== MTA3 – Metastasis-associated protein MTA3, Homo sapiens (entries 1 to 223 of 446) ==

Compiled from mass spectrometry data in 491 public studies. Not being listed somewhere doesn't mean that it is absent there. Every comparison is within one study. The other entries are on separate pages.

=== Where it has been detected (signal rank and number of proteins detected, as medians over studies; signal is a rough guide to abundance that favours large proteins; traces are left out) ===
* KCNR cells: no. 750 of 8700 (1 study)
* HSC-6 cells: no. 480 of 3200 (1 study)
* MAST109 cells: no. 820 of 8700 (1 study)
* Mast97 cells: no. 840 of 8700 (1 study)
* HMy2.C1R cells: no. 820 of 7700 (1 study)
* SEM cells: no. 910 of 8100 (1 study)
* iPS cells: no. 600 of 3400 (5 studies, 430 to 1800)
* pluripotent stem cells: no. 860 of 5600 (1 study)
* SCC-25 cells: no. 780 of 3300 (1 study)
* Flp-In T-REx 293 cells: no. 1300 of 8300 (1 study)
* trophectoderm-like cells: no. 1400 of 8600 (1 study)
* induced pluripotent stem cells: no. 1400 of 7200 (19 studies, middle half 1000 to 1900)
* naive pluripotent stem cells: no. 1100 of 4300 (1 study)
* OVCAR-8 cells: no. 1300 of 6000 (1 study)
* SiHa cells: no. 720 of 1400 (1 study)
* neural progenitor cells: no. 1700 of 7300 (3 studies, 1400 to 2500)
* embryonic stem cells: no. 1700 of 7100 (6 studies, 710 to 3200)
* iPSC-derived neurons: no. 1800 of 7500 (4 studies, 1600 to 5300)
* NT2-D1 cells: no. 1500 of 4800 (1 study)
* 2102Ep cells: no. 1200 of 3200 (1 study)
* CD4+ T cells: no. 1900 of 7700 (2 studies, 1400 to 2400)
* A375R cells: no. 1600 of 5600 (1 study)
* pancreatic cancer cells: no. 1700 of 6300 (3 studies, 1700 to 2800)
* A2780 cells: no. 1900 of 7300 (3 studies, 1700 to 2100)
* lung adenocarcinoma cells: no. 1900 of 7100 (2 studies, 1600 to 2100)
* iPSC-derived cardiomyocytes: no. 1800 of 6200 (5 studies, 1200 to 4100)
* iPSC-derived cardiomyocyte differentiation culture: no. 1500 of 4400 (1 study)
* head and neck squamous cell carcinoma tumor: no. 2300 of 9200 (1 study)
* MFM223 and MDA-MB-231 cells: no. 2100 of 6900 (1 study)
* H9 embryonic stem cells: no. 1700 of 4600 (1 study)
* IGROV1 cells: no. 1900 of 5200 (1 study)
* KYSE-270 cells: no. 2500 of 8300 (1 study)
* AGS cells: no. 2000 of 5300 (3 studies, 1900 to 2600)
* Hs 578T cells: no. 2000 of 5500 (1 study)
* LM2 cells: no. 2400 of 7400 (1 study)
* MCF7-TR cells: no. 1600 of 3100 (1 study)
* IMR-90 cells: no. 2400 of 7500 (1 study)
* RD cells: no. 2500 of 7700 (2 studies, 2300 to 2600)
* Huh7 cells (Homo sapiens with Severe acute respiratory syndrome coronavirus 2): no. 2200 of 5900 (2 studies, 1300 to 3000)
* AC16 cells: no. 2300 of 6500 (2 studies, 1500 to 3100)
* neural stem cells: no. 2600 of 8400 (2 studies)
* brainstem organoids: no. 1600 of 3000 (1 study)
* H1299 cells: no. 2500 of 7500 (2 studies, 1400 to 3500)
* HK-2 cells: no. 2000 of 4600 (2 studies, 1500 to 2400)
* QBI-293 cells: no. 2500 of 7000 (1 study)
* skin: no. 2200 of 5200 (1 study)
* SK-N-BE(2) cells: no. 2200 of 5600 (1 study)
* DU145 cells: no. 2300 of 6000 (1 study)
* HEK293 Flp-In cells: no. 2800 of 8400 (1 study)
* SK-N-BE(2) cells (Homo sapiens with Human alphaherpesvirus 3): no. 2300 of 5600 (1 study)
* Ramos cells: no. 2300 of 5500 (4 studies, 1700 to 2400)
* embryoid bodies: no. 2600 of 7200 (1 study)
* D283 Med cells: no. 3000 of 9600 (1 study)
* SUM159PT cells: no. 2500 of 6800 (2 studies, 1600 to 3500)
* SH-SY5Y cells: no. 2800 of 7500 (12 studies, middle half 2300 to 3500)
* HEK293T cells: no. 2700 of 7200 (19 studies, middle half 2400 to 4000)
* MelJuSo cells: no. 2600 of 6700 (1 study)
* BE(2)-C cells: no. 2800 of 7400 (1 study)
* T-ALL cells: no. 2800 of 7500 (1 study)
* mobilized peripheral blood CD34+ cells: no. 3000 of 8300 (1 study)
* HAP1 cells: no. 2800 of 7100 (11 studies, middle half 2200 to 3200)
* BT-20 cells: no. 3000 of 8100 (1 study)
* pancreatic islets: no. 2300 of 4700 (1 study)
* ERα-CALUX cells: no. 2300 of 4700 (1 study)
* luminal progenitor cells: no. 2600 of 5800 (1 study)
* NCI-H660 cells: no. 3300 of 9500 (1 study)
* cardiac organoids: no. 2700 of 6600 (1 study)
* H460 cells: no. 2700 of 6500 (1 study)
* HepG2 cells: no. 3000 of 7700 (13 studies, middle half 2800 to 3200)
* DLD-1 cells: no. 3000 of 7800 (4 studies, 1700 to 3600)
* BeWo b30 cells: no. 2200 of 4000 (1 study)
* Ewing sarcoma xenograft tumors (Homo sapiens with Mus musculus): no. 2600 of 5600 (1 study)
* CaOV3 cells: no. 2400 of 5000 (1 study)
* BT-474 cells: no. 2700 of 6100 (3 studies, 2100 to 2700)
* OVCAR-3 cells: no. 3200 of 8700 (2 studies, 3100 to 3400)
* hESC-derived organoids: no. 2900 of 7200 (1 study)
* NIH:OVCAR-3 cells: no. 2400 of 4900 (1 study)
* fibroblasts (Homo sapiens with Murine respirovirus): no. 3000 of 7300 (1 study)
* iPSC-derived cardiac cells: no. 2900 of 6800 (1 study)
* MO3.13 cells: no. 2000 of 3200 (1 study)
* PEO1 cells: no. 2800 of 6300 (1 study)
* U2OS cells: no. 3000 of 7000 (10 studies, middle half 2700 to 3700)
* EA.hy926 cells: no. 3100 of 7900 (2 studies, 3000 to 3300)
* KARPAS-45 cells: no. 2100 of 3400 (1 study)
* NLF cells: no. 2100 of 3600 (1 study)
* iPSC-derived podocytes: no. 2100 of 3400 (1 study)
* induced hepatocytes: no. 2700 of 5900 (1 study)
* SK-OV-3 cells: no. 2500 of 4900 (1 study)
* Huh7 cells (Homo sapiens with SARS coronavirus): no. 2900 of 6500 (1 study)
* KURAMOCHI cells: no. 2600 of 5100 (1 study)
* K562 cells: no. 3000 of 6900 (17 studies, middle half 2300 to 3900)
* Calu-3 cells: no. 3200 of 7400 (2 studies, 3100 to 3200)
* OCI-Ly1 cells: no. 3300 of 7900 (1 study)
* induced neurons: no. 3200 of 7600 (3 studies, 3000 to 3900)
* prostate cancer cells: no. 3400 of 8400 (2 studies, 2000 to 4800)
* leukemic stem/progenitor cells: no. 3300 of 7800 (1 study)
* dermal fibroblasts: no. 3000 of 6400 (3 studies, 2600 to 5000)
* NBL-S cells: no. 2400 of 3900 (1 study)
* N/TERT-1 keratinocytes: no. 3200 of 6900 (1 study)
* Calu-3 cells (Homo sapiens with Severe acute respiratory syndrome coronavirus 2): no. 3300 of 7400 (4 studies, 1900 to 3900)
* HMC3 cells: no. 3400 of 8100 (2 studies, 2600 to 4200)
* MCF10A cells: no. 3300 of 7300 (4 studies, 1700 to 4000)
* Flp-In 293 cells: no. 3300 of 7700 (1 study)
* JeKo-1 cells: no. 2800 of 5500 (1 study)
* LM3 cells: no. 2800 of 5300 (1 study)
* umbilical vein endothelial cells: no. 2900 of 5600 (2 studies, 2400 to 3400)
* SNU-C5 cells (Homo sapiens with Escherichia coli): no. 3700 of 9100 (1 study)
* MDA-MB-468 cells: no. 3600 of 8800 (2 studies, 3500 to 3700)
* RH36 cells: no. 2500 of 4300 (1 study)
* Burkitt lymphoma tumor: no. 2700 of 4900 (1 study)
* endometrium: no. 2400 of 4000 (1 study)
* NCI-H292 cells: no. 3000 of 6000 (1 study)
* iPSC-derived midbrain progenitor cells: no. 3200 of 6700 (1 study)
* LS180 cells: no. 4100 of 11000 (1 study)
* Huh1 cells: no. 3000 of 5900 (2 studies, 2500 to 3500)
* HaCaT cells: no. 3600 of 8400 (3 studies, 2400 to 5700)
* MCF7 cells: no. 3300 of 6900 (15 studies, middle half 2500 to 3800)
* TT cells: no. 3500 of 8100 (1 study)
* breast tumor: no. 2700 of 4600 (1 study)
* HT-29 cells: no. 3800 of 9100 (3 studies, 2800 to 4300)
* ES-2 cells: no. 2800 of 4800 (1 study)
* OV81.2 cells: no. 3400 of 7200 (1 study)
* cancer cell lines: no. 3400 of 7300 (1 study)
* 293T cells (Homo sapiens with Severe acute respiratory syndrome coronavirus 2): no. 3500 of 7600 (1 study)
* HepAD38 cells: no. 2700 of 4400 (1 study)
* 293T cells: no. 3500 of 7600 (1 study)
* neuroblastoma cells: no. 2500 of 3800 (1 study)
* P12-ICHIKAWA cells: no. 2300 of 3300 (1 study)
* OE33 cells: no. 3000 of 5500 (1 study)
* Huh7 cells: no. 3500 of 7500 (8 studies, middle half 3200 to 4400)
* HEK293 cells: no. 3400 of 7100 (28 studies, middle half 2500 to 3800)
* MEG-01 cells: no. 3500 of 7300 (2 studies, 2400 to 4600)
* GP2d cells: no. 3200 of 6200 (1 study)
* LP-1 cells: no. 3700 of 8100 (1 study)
* pheochromocytoma cells: no. 2500 of 3600 (1 study)
* MIA PaCa-2 cells: no. 3200 of 6100 (6 studies, 1400 to 4200)
* SNU-C5 cells: no. 3700 of 8000 (1 study)
* Huh7 cells (Homo sapiens with MERS coronavirus): no. 3400 of 6900 (1 study)
* iPSC-derived astrocytes: no. 3400 of 6800 (2 studies, 2600 to 4300)
* melanoma cells: no. 3600 of 7400 (1 study)
* Merkel cell carcinoma xenograft tumor (Homo sapiens with Mus musculus): no. 4300 of 11000 (1 study)
* MDA-MB-231 cells: no. 3300 of 6100 (10 studies, middle half 2600 to 4200)
* cultured breast cell line: no. 3500 of 6900 (1 study)
* OV231 cells: no. 3500 of 7200 (1 study)
* proximal tubular epithelial cells: no. 3300 of 6400 (1 study)
* ChiPS4 cells: no. 2600 of 3900 (1 study)
* A549 cells (Homo sapiens with Severe acute respiratory syndrome coronavirus 2): no. 3200 of 6000 (2 studies, 2800 to 3700)
* EGI-1 cells: no. 3200 of 5800 (1 study)
* stem cell-derived cerebral organoids: no. 3100 of 5600 (1 study)
* HaCaT cells (Homo sapiens with Human alphaherpesvirus 1): no. 3400 of 6600 (1 study)
* organotypic epidermis: no. 3400 of 6700 (1 study)
* 1321N1 cells: no. 4400 of 11000 (1 study)
* T47D cells: no. 3200 of 5900 (3 studies, 2800 to 4400)
* HT-1080 cells: no. 3900 of 8500 (2 studies, 3600 to 4200)
* diffuse intrinsic pontine glioma cells: no. 2700 of 4100 (1 study)
* H441 cells: no. 3700 of 7600 (3 studies, 1900 to 4100)
* Caco-2 cells: no. 3200 of 5700 (4 studies, 1000 to 4100)
* HCT-15 cells: no. 3200 of 5400 (1 study)
* A431 cells: no. 3800 of 8000 (2 studies, 3300 to 4400)
* HPAF-II cells: no. 3000 of 4900 (1 study)
* KM12 cells: no. 3500 of 6700 (1 study)
* SU.86.86 cells: no. 3900 of 7900 (1 study)
* A375 cells: no. 3400 of 6200 (7 studies, 1600 to 4600)
* Caco-2 cells (Homo sapiens with Severe acute respiratory syndrome coronavirus 2): no. 3100 of 4900 (3 studies, 2600 to 3400)
* TIG-3 cells: no. 3600 of 6700 (1 study)
* glioma stem cells: no. 4100 of 8500 (2 studies)
* colon cancer cells: no. 3500 of 6100 (1 study)
* SaOS-2 cells: no. 3700 of 7000 (1 study)
* ARPE-19 cells: no. 4100 of 8300 (1 study)
* Jurkat cells: no. 3600 of 6700 (10 studies, middle half 2500 to 3900)
* SK-N-BE(2)-C cells: no. 3100 of 4700 (1 study)
* HCT116 cells: no. 3700 of 6700 (15 studies, middle half 3400 to 4400)
* NCI-H2030 cells: no. 3600 of 6500 (2 studies, 3200 to 4000)
* HLE-B3 cells: no. 3100 of 4600 (1 study)
* SW1463 cells: no. 4200 of 8600 (1 study)
* MOLT-4 cells: no. 3500 of 6100 (1 study)
* naive T cells: no. 3300 of 5400 (1 study)
* Panc-1 cells: no. 3800 of 7200 (4 studies, 2700 to 4800)
* T-REx-293 cells: no. 4300 of 8900 (1 study)
* SNU-387 cells: no. 3600 of 6300 (2 studies, 2900 to 4300)
* NALM-6 cells: no. 4100 of 8100 (1 study)
* JHOC-5 cells: no. 3800 of 6900 (2 studies, 3500 to 4000)
* prostate cancer organoids: no. 3800 of 7100 (1 study)
* KM12SM cells: no. 3800 of 6700 (1 study)
* PSN1 cells: no. 4300 of 8900 (1 study)
* cerebral organoids: no. 4000 of 7500 (3 studies, 2100 to 4600)
* KM12L4a cells: no. 3500 of 5600 (1 study)
* fibroblasts: no. 4000 of 7500 (2 studies, 3000 to 5000)
* VL-17A cells: no. 3600 of 6100 (1 study)
* transplanted colon organoids: no. 3200 of 4700 (1 study)
* SW480 cells: no. 3900 of 6900 (7 studies, 3200 to 5600)
* iPSC-derived neuronal cells: no. 4100 of 7600 (1 study)
* KBM-7 cells: no. 4100 of 7500 (1 study)
* SCaBER cells: no. 3500 of 5400 (1 study)
* liver: no. 3200 of 4600 (1 study)
* A549 cells: no. 4100 of 7500 (14 studies, middle half 2900 to 4400)
* 1BR3-hTERT cells: no. 4100 of 7400 (1 study)
* THP-1 cells: no. 3700 of 6200 (1 study)
* HUVEC: no. 4400 of 8500 (3 studies, 3000 to 4400)
* OVSAHO cells: no. 3400 of 5000 (1 study)
* LX-2 cells: no. 4100 of 7300 (2 studies, 3200 to 5000)
* brain organoids (Homo sapiens with Oropouche virus): no. 3500 of 5200 (1 study)
* urothelial cells (Homo sapiens with BK polyomavirus): no. 4200 of 7500 (1 study)
* blastocyst: no. 3700 of 5800 (1 study)
* SKOV3-IP1 cells: no. 3800 of 6300 (1 study)
* LNCaP AI cells: no. 4000 of 6700 (1 study)
* PC-3 cells: no. 4200 of 7600 (3 studies, 4200 to 4600)
* A549-ACE2 cells: no. 3900 of 6300 (1 study)
* urothelial cells: no. 4200 of 7500 (1 study)
* RKO cells: no. 4100 of 7000 (3 studies, 3600 to 4100)
* A549 cells (Homo sapiens with Simian adenovirus Y25 with Severe acute respiratory syndrome coronavirus 2): no. 3900 of 6400 (1 study)
* MD55A3 cells: no. 4300 of 7700 (1 study)
* gastric cancer cell lines: no. 4300 of 7500 (1 study)
* LNCaP cells: no. 4000 of 6600 (3 studies, 3600 to 4300)
* cultured cancer cells: no. 4500 of 8300 (1 study)
* HFFF-TERT fibroblasts (Homo sapiens with human cytomegalovirus): no. 4200 of 7300 (1 study)
* cervical squamous cell carcinoma cells: no. 4000 of 6300 (1 study)
* SK-MEL-28 cells: no. 5200 of 11000 (1 study)
* LS1034 cells: no. 4400 of 7900 (1 study)
* CD8+ CAR-T cells: no. 4000 of 6400 (1 study)
* A673 cells: no. 4000 of 6300 (1 study)
* fibroblasts (Homo sapiens with human cytomegalovirus): no. 4100 of 6600 (1 study)
* KM12C cells: no. 4100 of 6800 (1 study)